ztf-27 – Zinc finger putative Transcription Factor family, Caenorhabditis elegans [G5EDA0]

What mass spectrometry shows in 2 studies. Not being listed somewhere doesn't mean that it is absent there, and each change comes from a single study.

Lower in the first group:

- UV-B (60 mJ/cm2, 6 h) vs mock treatment [whole L1 larvae of Caenorhabditis elegans (wild type N2)]: 1.6-fold (n=5)
- UV-B (60 mJ/cm2, 6 h) vs mock treatment [whole L1 larvae of Caenorhabditis elegans lin-52(n771) mutants]: 1.7-fold (n=5)

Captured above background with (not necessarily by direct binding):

- DAF-16::TurboID pull-down in daf-2(e1370) vs control line pull-down [streptavidin pull-downs of biotinylated proteins from whole Caenorhabditis elegans animals]: quantified only in DAF-16 daf-2 (n=3)